## Tc00.1047053509589.20, Squalene monooxygenase in Trypanosoma cruzi

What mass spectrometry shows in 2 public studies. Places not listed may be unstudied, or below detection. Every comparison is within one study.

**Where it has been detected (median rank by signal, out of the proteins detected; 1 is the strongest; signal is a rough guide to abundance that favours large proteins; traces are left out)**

- epimastigotes: no. 520 of 7500 (1 study)
- trypomastigotes: no. 380 of 3400 (1 study)
- cultured cells: no. 410 of 1900 (1 study)
- cultured cells: no. 630 of 1900 (1 study)
- amastigotes: no. 1200 of 4700 (1 study)